## Staphylococcus aureus SAUSA300_1335, DUF4889 domain-containing protein

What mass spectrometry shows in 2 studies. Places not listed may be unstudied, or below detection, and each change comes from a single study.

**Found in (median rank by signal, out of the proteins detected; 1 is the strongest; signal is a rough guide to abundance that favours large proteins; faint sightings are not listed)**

* cultured cells [rank 1300 of 1900 (1 study)]

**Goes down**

* 16 h vs 3 h of growth [cells of Staphylococcus aureus USA300 LAC grown in TSB]: 2.4-fold (n=4)
* cefazolin (16 µg/mL) vs untreated [Staphylococcus aureus USA300 JE2 cultures in BHI broth]: 1.9-fold (n=3)